**Chlorocebus sabaeus CASP6, Caspase 6**

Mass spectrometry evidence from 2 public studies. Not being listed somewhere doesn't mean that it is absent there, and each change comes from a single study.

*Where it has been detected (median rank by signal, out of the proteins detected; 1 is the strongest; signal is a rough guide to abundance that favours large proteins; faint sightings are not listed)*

- Vero E6 cells | #3600 of 6100 (1 study)
- Vero E6 cells (Chlorocebus sabaeus with Severe acute respiratory syndrome coronavirus 2) | #3600 of 6100 (1 study)
- COS-7 cells | #5100 of 7900 (1 study)